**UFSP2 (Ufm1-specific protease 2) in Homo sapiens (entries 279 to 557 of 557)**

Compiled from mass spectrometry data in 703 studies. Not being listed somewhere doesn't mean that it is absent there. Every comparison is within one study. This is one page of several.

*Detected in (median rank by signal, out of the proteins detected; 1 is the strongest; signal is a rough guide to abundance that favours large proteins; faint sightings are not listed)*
intestinal organoid monolayers (Homo sapiens with microbial community)  no. 3200 of 6300 (1 study)
HCT116 cells  no. 3400 of 6700 (17 studies, middle half 3000 to 3800)
cervical squamous cell carcinoma cells  no. 3300 of 6300 (1 study)
LNCaP AI cells  no. 3400 of 6700 (1 study)
KM12 cells  no. 3400 of 6700 (1 study)
RKO cells  no. 3400 of 7000 (5 studies, 2300 to 4800)
A431 cells  no. 3700 of 8000 (2 studies, 3400 to 3900)
leukemic stem/progenitor cells  no. 3700 of 7800 (1 study)
thoracic aorta  no. 3400 of 6800 (1 study)
SW480 cells  no. 3700 of 7900 (5 studies, 2900 to 5200)
HaCaT cells  no. 3900 of 9000 (2 studies, 3300 to 4600)
Flp-In 293 cells  no. 3600 of 7700 (1 study)
HEK293 cells  no. 3500 of 7100 (30 studies, middle half 2900 to 3900)
QBI-293 cells  no. 3500 of 7000 (1 study)
dermal fibroblasts  no. 3200 of 5800 (7 studies, 1600 to 3800)
colorectal tumor  no. 3700 of 8000 (2 studies, 2800 to 4700)
dental pulp stem cells  no. 2800 of 4400 (1 study)
T cells  no. 2800 of 4400 (1 study)
MEL202 R625G-DEG cells  no. 3700 of 7900 (1 study)
HAP1 cells  no. 3500 of 7200 (8 studies, middle half 3300 to 4000)
A673 cells  no. 3200 of 5900 (2 studies, 2700 to 3700)
143B cells  no. 2800 of 4500 (1 study)
SK-MEL-2 cells  no. 3400 of 6600 (1 study)
HCC1937 cells  no. 2700 of 4100 (1 study)
293T cells  no. 3700 of 7600 (1 study)
brainstem  no. 2700 of 4000 (1 study)
Ewing sarcoma cells  no. 3600 of 7300 (1 study)
dermal lymphatic endothelial cells  no. 2900 of 4600 (1 study)
colon goblet cells  no. 3500 of 6800 (1 study)
293T cells (Homo sapiens with Severe acute respiratory syndrome coronavirus 2)  no. 3700 of 7600 (1 study)
patient-derived tumoroids  no. 3500 of 6600 (1 study)
SW620 cells  no. 3600 of 7200 (2 studies, 3500 to 3700)
mobilized peripheral blood CD34+ cells  no. 3900 of 8300 (1 study)
AsPC-1 cells  no. 3500 of 6700 (1 study)
endometrium  no. 2700 of 4000 (1 study)
NBL-S cells  no. 2700 of 3900 (1 study)
cholangiocytes  no. 3700 of 7500 (1 study)
sperm  no. 3600 of 6800 (2 studies, 2600 to 4500)
SCC13 cells  no. 2800 of 4400 (1 study)
JeKo-1 cells  no. 3200 of 5500 (1 study)
dentate gyrus  no. 3000 of 4900 (1 study)
cancer-associated fibroblasts  no. 3500 of 6700 (2 studies, 3500 to 3600)
PNT1A cells  no. 3200 of 5300 (1 study)
KM12L4a cells  no. 3300 of 5600 (1 study)
iPSC-derived cardioids  no. 2900 of 4600 (1 study)
interventricular septum  no. 3200 of 5400 (1 study)
intracellular in epithelial cells (Pseudomonas aeruginosa with Homo sapiens)  no. 2800 of 4200 (1 study)
Huh7 cells (Homo sapiens with SARS coronavirus)  no. 3500 of 6500 (1 study)
cardiac organoids  no. 3500 of 6600 (1 study)
lung  no. 3700 of 7300 (4 studies, 2700 to 4100)
gingival fibroblasts (Homo sapiens with Human alphaherpesvirus 1)  no. 3100 of 5200 (1 study)
AGS cells  no. 3200 of 5300 (3 studies, 3100 to 3300)
A549 cells  no. 3700 of 7300 (18 studies, middle half 3100 to 4200)
prostate cancer cells  no. 4000 of 8400 (2 studies, 3400 to 4600)
transplanted colon organoids  no. 3600 of 6700 (1 study)
Huh7 cells  no. 3800 of 7600 (7 studies, 3400 to 5500)
LM3 cells  no. 3200 of 5300 (1 study)
Huh7 cells (Homo sapiens with Severe acute respiratory syndrome coronavirus 2)  no. 3800 of 7600 (1 study)
iPSC-derived midbrain dopaminergic neurons  no. 3600 of 6800 (2 studies, 3000 to 4200)
fibroblasts (Homo sapiens with human cytomegalovirus)  no. 3600 of 6600 (1 study)
HL-60 cells  no. 3400 of 5700 (3 studies, 3200 to 3600)
glioblastoma cells  no. 3800 of 7200 (3 studies, 3200 to 3900)
T24 cells  no. 3900 of 7700 (2 studies, 3700 to 4100)
keratinocytes  no. 2900 of 4200 (3 studies, 2400 to 3000)
bone marrow plasma cells  no. 3100 of 4900 (2 studies, 2200 to 4100)
DKFZ-BT40 cells  no. 3300 of 5600 (1 study)
22Rv1 cells  no. 3400 of 6000 (5 studies, 2600 to 4200)
peripheral blood leukemia cells  no. 3400 of 5800 (1 study)
BLM cells  no. 3900 of 7700 (1 study)
BT40 cells  no. 3000 of 4600 (1 study)
iPSC-derived microglia  no. 3700 of 6700 (2 studies, 3100 to 4200)
PC-3 cells  no. 3600 of 6400 (5 studies, 3000 to 4700)
HFFF-TERT fibroblasts  no. 3700 of 6900 (2 studies, 3100 to 4300)
H4 cells  no. 3200 of 5100 (1 study)
NIH:OVCAR-3 cells  no. 3200 of 4900 (1 study)
liver metastasis  no. 3800 of 7000 (1 study)
KURAMOCHI cells  no. 3200 of 5100 (1 study)
NCI-H1975 cells  no. 4100 of 7900 (1 study)
T-REx-293 cells  no. 3800 of 7100 (2 studies, 3300 to 4400)
AML cells  no. 3500 of 6000 (1 study)
K029A cells  no. 3700 of 6600 (1 study)
U251 cells  no. 3400 of 5400 (1 study)
SCaBER cells  no. 3400 of 5400 (1 study)
IGROV1 cells  no. 3300 of 5200 (1 study)
hESC-derived organoids  no. 3900 of 7200 (1 study)
LPS141 cells  no. 3700 of 6600 (1 study)
EGI-1 cells  no. 3500 of 5800 (1 study)
ovarian clear cell carcinoma cells  no. 3600 of 6100 (1 study)
ovarian carcinoma  no. 3100 of 4400 (1 study)
white matter  no. 3300 of 5200 (2 studies, 2200 to 4500)
foreskin fibroblasts  no. 3900 of 7200 (1 study)
colon  no. 3000 of 4400 (3 studies, 2900 to 4400)
trophoblast stem cells  no. 3300 of 5200 (2 studies, 3000 to 3700)
HMy2.C1R cells  no. 4100 of 7700 (1 study)
CD4+ T cells  no. 4100 of 7700 (2 studies, 2700 to 5400)
THP-1 cells  no. 3700 of 6200 (4 studies, 2200 to 4500)
memory T cells  no. 3500 of 5500 (1 study)
SaOS-2 cells  no. 3900 of 7000 (1 study)
HFFF-TERT fibroblasts (Homo sapiens with Vaccinia virus)  no. 3900 of 6900 (2 studies, 3400 to 4400)
medulloblastoma  no. 4100 of 7700 (2 studies, 3800 to 4400)
HFFF-TERT fibroblasts (Homo sapiens with Human betaherpesvirus 5)  no. 3900 of 7000 (2 studies, 3700 to 4100)
hTERT RPE-1 cells  no. 4200 of 7800 (2 studies, 4100 to 4200)
colorectal adenoma  no. 3700 of 6300 (2 studies, 2600 to 4800)
SK-OV-3 cells  no. 3300 of 4800 (1 study)
vertebra bone marrow  no. 3500 of 5400 (1 study)
MelJuSo cells  no. 3400 of 5000 (2 studies, 2200 to 4600)
pluripotent stem cells  no. 3600 of 5600 (1 study)
H1299 cells  no. 4200 of 7500 (2 studies, 4000 to 4400)
BT-549 cells  no. 4000 of 7000 (3 studies, 2200 to 4700)
SK-MEL-147 cells  no. 4300 of 8000 (1 study)
NCI-H2030 cells  no. 3600 of 5600 (2 studies, 3300 to 3900)
CaOV3 cells  no. 3400 of 5000 (1 study)
OVSAHO cells  no. 3400 of 5000 (1 study)
MV4-11 cells  no. 4400 of 8400 (2 studies, 4300 to 4600)
valve interstitial cells  no. 4200 of 7600 (1 study)
pancreatic duct-like organoids  no. 3500 of 5200 (2 studies, 2900 to 4100)
MAST109 cells  no. 4600 of 8700 (1 study)
AC16 cells  no. 3900 of 6500 (2 studies)
DU145 cells  no. 3800 of 6000 (1 study)
Jurkat cells  no. 4200 of 7500 (9 studies, middle half 4000 to 4500)
medulloblastoma tumor  no. 4500 of 8300 (1 study)
breast  no. 4000 of 6600 (2 studies, 3800 to 4100)
SIG-M5 cells  no. 3700 of 5800 (1 study)
pleura  no. 3700 of 5500 (1 study)
blood outgrowth endothelial cells  no. 4500 of 8300 (1 study)
MFM223 and MDA-MB-231 cells  no. 4100 of 6900 (1 study)
SKM-1 cells  no. 3800 of 6000 (1 study)
dermal microvascular endothelial cells  no. 4000 of 6700 (2 studies, 3400 to 4700)
A549 cells (Homo sapiens with Human adenovirus C serotype 5)  no. 3700 of 5600 (1 study)
KCNR cells  no. 4700 of 8700 (1 study)
metastatic pancreatic ductal adenocarcinoma tumor  no. 4200 of 7000 (1 study)
NALM-6 cells  no. 4500 of 8100 (1 study)
cancer cell lines  no. 4200 of 6900 (2 studies, 4000 to 4400)
hippocampus  no. 3700 of 5300 (1 study)
Merkel cell carcinoma xenograft tumor (Homo sapiens with Mus musculus)  no. 5200 of 11000 (1 study)
KG-1 cells  no. 4000 of 6000 (1 study)
endothelial colony forming cells  no. 4700 of 8300 (1 study)
EA.hy926 cells  no. 4500 of 7900 (2 studies, 4200 to 4900)
PANC-1 cells  no. 4300 of 7200 (4 studies, 3400 to 5400)
THP-1 macrophages  no. 3800 of 5600 (2 studies)
Huh7 cells (Homo sapiens with MERS coronavirus)  no. 4200 of 6900 (1 study)
UT-7 cells  no. 3900 of 5900 (1 study)
A549-ACE2 cells (Homo sapiens with Severe acute respiratory syndrome-related coronavirus)  no. 3900 of 5700 (1 study)
naive T cells  no. 3800 of 5400 (1 study)
iPSC-derived midbrain progenitor cells  no. 4200 of 6700 (1 study)
pelvis bone marrow  no. 3800 of 5500 (1 study)
OCI-AML3 cells  no. 4000 of 6000 (1 study)
fibroblasts (Homo sapiens with Murine respirovirus)  no. 4400 of 7300 (1 study)
BJ-5ta cells  no. 4200 of 6400 (1 study)
blastocyst  no. 3900 of 5800 (1 study)
Mast97 cells  no. 4900 of 8700 (1 study)
melanoma  no. 4500 of 7400 (2 studies, 4200 to 4800)
liver endothelial cells  no. 4800 of 8400 (1 study)
lung endothelial cells  no. 4800 of 8500 (1 study)
cardiac endothelial cells  no. 4800 of 8400 (1 study)
SD-1 cells  no. 4000 of 5700 (1 study)
Kasumi-1 cells  no. 4000 of 5900 (1 study)
aortic endothelial cells  no. 4900 of 8600 (1 study)
brain endothelial cells  no. 4900 of 8500 (1 study)
CD34+ hematopoietic stem/progenitor cells  no. 4400 of 7000 (1 study)
embryoid bodies  no. 4500 of 7200 (1 study)
trophectoderm-like cells  no. 5000 of 8600 (1 study)
SET-2 cells  no. 4100 of 5900 (1 study)
kidney endothelial cells  no. 4900 of 8500 (1 study)
colon organoids  no. 4600 of 7500 (1 study)
U1 cells (Homo sapiens with Human immunodeficiency virus 1)  no. 4300 of 6400 (1 study)
midbrain organoids  no. 4300 of 6300 (1 study)
TEX cells  no. 4600 of 6800 (1 study)
KBM-7 cells  no. 4800 of 7500 (1 study)
head and neck squamous cell carcinoma tumor  no. 5300 of 9200 (1 study)
WM239A cells  no. 4700 of 7200 (1 study)
U937 cells  no. 4700 of 6800 (2 studies, 4400 to 4900)
KM12SM cells  no. 4600 of 6700 (1 study)
Ishikawa cells  no. 4700 of 6800 (1 study)
THP-1 macrophages (Homo sapiens with Vaccinia virus)  no. 4900 of 7200 (1 study)
IMR-90 cells  no. 5100 of 7500 (1 study)
prefrontal cortex  no. 5400 of 8500 (1 study)
lymphoma cell lines  no. 5700 of 9100 (1 study)
RC-K8 cells  no. 5500 of 7800 (1 study)

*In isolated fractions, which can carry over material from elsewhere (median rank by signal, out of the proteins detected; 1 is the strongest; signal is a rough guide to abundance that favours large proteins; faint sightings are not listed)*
retinal pigment epithelium, mitochondria-enriched fraction  no. 240 of 4100 (1 study)
HEK293T cells, REEP5-positive ER membrane vesicles  no. 330 of 3700 (1 study)
SK-N-AS cells, plasma membrane  no. 490 of 4400 (1 study)
NGP cells, plasma membrane  no. 710 of 5500 (1 study)
IMR-5 cells, plasma membrane  no. 660 of 4500 (1 study)
Kelly cells, plasma membrane  no. 660 of 3400 (1 study)
HEK293T cells, SEC61b-positive ER membrane vesicles  no. 470 of 1700 (1 study)
SH-SY5Y cells, plasma membrane  no. 820 of 4600 (1 study)
NB-EBC1 cells, plasma membrane  no. 860 of 5000 (1 study)
SHEP21N cells, membranes  no. 760 of 3200 (1 study)
neuroblastoma xenograft, plasma membrane  no. 960 of 4300 (1 study)
SK-N-BE(2)-C cells, plasma membrane  no. 1000 of 4900 (1 study)
K562 cells, mitochondria  no. 840 of 3100 (1 study)
NLF cells, plasma membrane  no. 1100 of 4300 (1 study)
liver, microsomes  no. 1000 of 3800 (1 study)
NBL-S cells, plasma membrane  no. 1300 of 4800 (1 study)
HEK293T cells, microsomes  no. 1500 of 6400 (1 study)
glioblastoma cells, mitochondria-associated membranes  no. 1700 of 7500 (1 study)
spinal cord, synaptoneurosomes  no. 1600 of 5500 (1 study)
cerebral cortex, microvessels  no. 1700 of 6100 (1 study)

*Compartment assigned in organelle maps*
endoplasmic reticulum  Flp-In 293 cells, MRC-5 cells, fibroblasts, U2OS cells, liver, HEK293 cells, SGBS adipocytes, iNeurons, CFBE41o- cells, A549 cells

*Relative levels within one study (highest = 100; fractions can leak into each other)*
upper aerodigestive tract cancer cell lines 100, thyroid cancer cells 77, central nervous system cancer cell lines 75, soft tissue cancer cell lines 69, down to haematopoietic and lymphoid cancer cell lines 35
HCC1419 cells 100, SUM149PT cells 73, T47D cells 71, MDA-MB-157 cells 69, down to HCC1143 cells 48
hepatocytes 100, Kupffer cells 61, hepatic stellate cells 48, liver sinusoidal endothelial cells 12
SU.86.86 cells 100, TT cells 64, KYSE-270 cells 42, COR-L24 cells 42
SK-N-AS cells 100, HEK293T cells 60, CAL-33 cells 43, Jurkat cells 35
PLC/PRF/5 cells 100, HepG2 cells 99, HuH-1 cells 93, HuH-6 cells 75, down to SNU-182 cells 37
SW1990 cells 100, MIA PaCa-2 cells 82, Panc 10.05 cells 76, HPAC cells 54, down to PANC-1 cells 42
PLC/PRF/5 cells 100, HepG2 cells 99, HuH-1 cells 93, Huh-6 cells 76, down to SNU-182 cells 37
astrocytes 100, GIN8 cells 32, GIN28 cells 17, GIN31 cells 14
astrocytes membranes 100, GIN8 cells membranes 57, GIN31 cells membranes 13, GIN28 cells membranes 8
K562 cells 100, NOMO-1 cells 82, MOLM-16 cells 44
fractions of HEK293T cells: REEP5-positive ER membrane vesicles 100, microsomes 18, whole 9
fractions of HEK293T cells: SEC61b-positive ER membrane vesicles 100, microsomes 23, whole 11
fractions of MDA-MB-231 cells: blebbisomes 100, motile vesicles 96, large extracellular vesicles 55, small extracellular vesicles 19

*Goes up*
primary B cells isolated from human peripheral blood and cultured; EBV infection (28 days) vs uninfected: 1.6x (n=3)
human bone marrow-derived mesenchymal stromal cells expanded in culture; adipogenic differentiation (14 days) vs undifferentiated: 2.4x (n=5)
cultured human cells (FamC set); Torin plus ATR inhibitor vs Torin alone: 1.4x (n=4)
cultured human cells (FamB set); Torin plus ATR inhibitor vs Torin alone: 1.3x (n=4)
human neocortex-derived neuroepithelial stem cell cultures; 120 days of differentiation vs undifferentiated stem cells: 3.8x (n=2)
human HFF-1 foreskin fibroblasts; HCMV infection (48 h) vs mock, in ZAP knockout cells: 1.6x (n=4)
H9 human embryonic stem cells differentiating into induced neurons by NGN2 induction; day 2 vs day 0 of neuronal differentiation: 1.3x (n=2)
human H9 embryonic stem cell-derived induced neurons at day 20 of differentiation; ATG12 knockout vs wild type: 1.3x (n=4)
human Ff-I01 iPSCs differentiated into hepatocyte-like cells in 2D culture; day 7 of differentiation vs day 0 iPSCs: 1.5x (n=3)
human Ff-I01 iPSCs differentiated into hepatocyte-like cells in 2D culture; day 13 of differentiation vs day 0 iPSCs: 1.3x (n=3)
human Ff-I01 iPSCs differentiated into hepatocyte-like cells in 2D culture; day 17 of differentiation vs day 0 iPSCs: 1.5x (n=2)
human JeKo-1 mantle cell lymphoma cells with CRISPR activation; CTL019 CAR-T cells (3 days) vs no CAR-T cells, non-targeting control: 1.8x (n=3)
human LNCaP cells; compound T (48 h) vs DMSO: 1.6x (n=3)
human MCF7 breast cancer cells; STARD7 shRNA knockdown vs control shRNA: 1.7x (n=3)
human OMM2.5 uveal melanoma cells expressing Cas9 with a doxycycline-inducible CDS2 sgRNA; doxycycline-induced CDS2 knockout vs DMSO vehicle: 1.5x (n=3)
human PaTu-8902 pancreatic cancer cells; 500 nM brequinar (7 days) vs DMSO: 1.6x (n=3)
human PaTu-8902 pancreatic cancer cells; 5 uM brequinar (7 days) vs DMSO: 1.3x (n=3)
human RC-K8 lymphoma cell clones; ZNF217 knockout vs wild type: 1.3x (n=4)
human ReNcell neural stem cells differentiated into neurons; day 18 vs day 0 of neuronal induction, 2D culture: 1.5x (n=2)
human ReNcell neural stem cells differentiated into neurons; day 8 vs day 0 of neuronal induction, 3D culture: 1.3x (n=2)
human ReNcell neural stem cells differentiated into neurons; day 18 vs day 0 of neuronal induction, 3D culture: 1.4x (n=2)
human SH-SY5Y neuroblastoma cells; retinoic acid (7 days) vs vehicle: quantified only in RA 7 d (n=3)
human SH-SY5Y neuroblastoma cells; retinoic acid then retinoic acid plus TPA in 10% FBS for 6 days vs undifferentiated: 1.6x (n=3)
human SH-SY5Y neuroblastoma cells; retinoic acid then retinoic acid plus TPA in 3% FBS for 6 days vs undifferentiated: 1.5x (n=3)
human SH-SY5Y neuroblastoma cells; differentiation for 10 days vs undifferentiated, wild type: 1.8x (n=3)
PMA-differentiated human THP-1 macrophages; MVA infection (4 h) vs mock-infected (4 h): 1.5x (n=2)
PMA-differentiated human THP-1 macrophages; MVA infection (12 h) vs mock-infected (12 h): 1.6x (n=2)
PMA-differentiated human THP-1 macrophages; MVA infection with cytosine arabinoside (12 h) vs mock-infected (12 h): 1.6x (n=2)
PMA-differentiated human THP-1 macrophages vs human THP-1 cells; PMA-differentiated M0 macrophages vs undifferentiated THP-1 monocytes: 1.6x (n=3)
human U251 glioblastoma cells under continuous temozolomide treatment; temozolomide for 6 days vs untreated: 1.6x (n=5)
human U251 glioblastoma cells under continuous temozolomide treatment; temozolomide for 10 days vs untreated: 1.5x (n=5)

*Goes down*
human 22Rv1 prostate cancer cells expressing CRISPRi; PTGES3 CRISPRi knockdown vs control sgRNA: 1.5x (n=3)
primary human brain astrocytes cultured from healthy cortical tissue; SARS-CoV-2 infection vs mock: 1.3x (n=3)
10-week cortical organoids differentiated from human induced pluripotent stem cells vs human induced pluripotent stem cells (UCLiOO017-A-1 line); cortical organoids (IDMA medium) vs undifferentiated iPSCs: 1.5x (n=3)
human cultured cell line; 17-AAG vs DMSO, in wild-type cells: 1.6x (n=3)
cultured human cells (FamC set); Torin vs DMSO: 1.3x (n=4)
microdissected parenchymal regions of pancreas from pancreatic ductal adenocarcinoma patients; neoplastic parenchyma vs histologically healthy acinar parenchyma: 2.5x (n=9)
liver tissue from patients with hepatocellular carcinoma; hepatocellular carcinoma tumor vs adjacent non-tumor tissue: 2.1x (n=124)
liver tissue of hepatocellular carcinoma patients; hepatocellular carcinoma tumor vs matched adjacent non-tumor tissue: 2.3x (n=8)
immune cell-depleted cell pellets (tumor, hepatocyte and stromal cells) from liver tissue of patients with hepatocellular carcinoma; hepatocellular carcinoma tumor vs adjacent non-tumorous liver: 2.1x (n=29)
human MCF7 breast cancer cells; long-term estrogen-deprived (LTED) vs parental, both serum-starved and unstimulated: 3.3x (n=3)
human MCF7 breast cancer cells; tamoxifen-resistant (TAMR) vs parental, both serum-starved and unstimulated: 1.5x (n=3)
human MCF7 breast cancer cells; long-term estrogen-deprived (LTED) cells in their own estrogen-free medium vs parental cells in normal medium: 3.7x (n=3)
human MCF7 breast cancer cells; long-term estrogen deprivation vs parental regular medium: 3.1x (n=3)
formalin-fixed paraffin-embedded pancreas tissue from people; acinar cell carcinoma vs normal: 3x (n=9)
formalin-fixed paraffin-embedded pancreas tissue from people; pancreatoblastoma vs normal: 3.4x (n=9)
formalin-fixed paraffin-embedded pancreas tissue from people; pancreatic ductal adenocarcinoma vs normal: 5.6x (n=9)
human PC3 prostate cancer cells vs human RWPE-1 benign prostate epithelial cells; PC3 prostate cancer cells vs benign RWPE-1 cells, both in MEM: 1.5x (n=3)
laser-microdissected cells from formalin-fixed prostate tissue of a patient with signet ring cell carcinoma; signet ring carcinoma cells vs non-cancerous epithelial cells: 2.4x (n=3)
human SKOV3-IP1 ovarian cancer cells; 500 nM decitabine vs untreated: 1.7x (n=3)
human SUM159 breast cancer cells; MZ1-resistant vs parental: 1.6x (n=4)

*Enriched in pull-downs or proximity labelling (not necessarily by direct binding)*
Sec61b pull-downs from human HEK293 cells; wild-type Sec61b pull-down vs control pull-down: quantified only in Sec61b WT (n=2)
Sec61b pull-downs from human HEK293 cells; wild-type Sec61b pull-down with ER stress-inducing drug vs control pull-down: quantified only in Sec61b WT + drug (n=2)
BirA*-FLAG bait BioID streptavidin pull-downs from human Flp-In T-REx 293 cells; Kir2.1 Δ314-315 mutant BioID vs transmembrane control BioID: quantified only in Kir2.1 mutant (n=3)
anti-GFP BiCAP pull-downs from human HEK293T cells co-expressing V1 and V2 constructs; FAM134B BiCAP pull-down vs control vector pull-down: 3.3x (n=3)
anti-GFP BiCAP pull-downs from human HEK293T cells co-expressing V1 and V2 constructs; FAM134B BiCAP pull-down vs control vector pull-down, both with Torin 1: 5.7x (n=3)
human HEK293T cells expressing EMC3-mScarlet epitope-tag constructs; ER-tag anti-HA IP vs control-tag IP: quantified only in ER IP (n=3)

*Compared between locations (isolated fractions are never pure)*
Homo sapiens CD4+ T cells; membrane/organelle fraction vs cytosol, resting cells: 2.8x higher (n=3)
cortical brain tissue of healthy adult humans; isolated cerebral vessels vs bulk cortical tissue: 4x higher (n=4)
Homo sapiens; fibroblasts vs iPSCs: 1.5x higher (n=3)
human HEK293T cells expressing cleavable epitope-tagged REEP5; microsomes vs cell lysate: 1.8x higher (n=3)
human HEK293T cells expressing cleavable epitope-tagged SEC61b; microsomes vs cell lysate: 1.7x higher (n=3)
Homo sapiens; liver sinusoidal endothelial cells vs hepatocytes: 8.1x lower (n=3)
extracellular vesicles from human MDA-MB-231 breast cancer cells; MoVes vs small EVs: 5.3x higher (n=3)
Homo sapiens; islets vs exocrine tissue, non-pregnant: 1.5x lower (n=6)